# Arabidopsis thaliana Putative glutamine amidotransferase GAT1_2.1 (GAT1_2.1)

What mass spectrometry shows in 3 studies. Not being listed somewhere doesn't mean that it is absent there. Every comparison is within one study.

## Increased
* carbon starvation vs control with carbon [Arabidopsis thaliana Col-0 plants]: 5.9-fold (n=4)
* carbon starvation vs control with carbon, in atg5 knockout [Arabidopsis thaliana plants]: 9.4-fold (n=4)
* carbon starvation vs control with carbon, in atg7 knockout [Arabidopsis thaliana plants]: 95-fold (n=4)
* carbon starvation vs control with carbon, in atg8 nine-gene mutant [Arabidopsis thaliana plants]: 5.2-fold (n=4)

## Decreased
* 24 h white light vs 0 h (etiolated) [whole seedlings of Arabidopsis thaliana Col-0 grown 3 days in the dark]: 3.1-fold (n=3)
* 48 h white light vs 0 h (etiolated) [whole seedlings of Arabidopsis thaliana Col-0 grown 3 days in the dark]: 12-fold (n=3)
* 72 h white light vs 0 h (etiolated) [whole seedlings of Arabidopsis thaliana Col-0 grown 3 days in the dark]: 68-fold (n=3)
* 96 h white light vs 0 h (etiolated) [whole seedlings of Arabidopsis thaliana Col-0 grown 3 days in the dark]: 33-fold (n=3)
* nitrogen starvation vs control with nitrogen, in atg7 knockout [Arabidopsis thaliana plants]: quantified only in atg7 control (n=4)
* nitrogen starvation vs control with nitrogen, in atg8 nine-gene mutant [Arabidopsis thaliana plants]: quantified only in atg8 control (n=4)

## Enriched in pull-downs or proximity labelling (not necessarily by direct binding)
* AHA-labelled click enrichment vs no-AHA control [click-enriched newly synthesized proteins from Arabidopsis thaliana seedlings]: 4.1-fold (n=4)